lctP, L-lactate transporter in Pseudomonas putida

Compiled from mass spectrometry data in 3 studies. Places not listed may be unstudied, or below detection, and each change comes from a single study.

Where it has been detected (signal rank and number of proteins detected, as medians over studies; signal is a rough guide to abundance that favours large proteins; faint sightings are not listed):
• cultured cells [no. 960 of 2000 (3 studies, 950 to 1300)]

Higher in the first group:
• 24 h vs 8 h in tubes, in Pseudomonas putida KT2440 engineered strain 2595: 4.2x (n=3)
• 48 h vs 8 h in tubes, in Pseudomonas putida KT2440 engineered strain 2595: 4.1x (n=3)

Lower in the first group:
• isoprenol vs no isoprenol, in Pseudomonas putida KT2440 strain HGL0640 cultured in M9 glucose medium: 4.5x (n=3)